Title: Gluconacetobacter diazotrophicus fusA, Elongation factor G

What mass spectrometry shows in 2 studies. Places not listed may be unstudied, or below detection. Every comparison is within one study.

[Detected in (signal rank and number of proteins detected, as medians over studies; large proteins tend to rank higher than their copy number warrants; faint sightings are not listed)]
- cultured cells — #290 of 690 (1 study)

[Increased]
- 2.5 mM CoCl2 vs untreated — Gluconacetobacter diazotrophicus PAL5 cells grown to exponential phase — 1.7× (n=3)
- 3.5 mM zinc chloride (12 h) vs untreated — Gluconacetobacter diazotrophicus PAL5 cell cultures — 4.4× (n=3)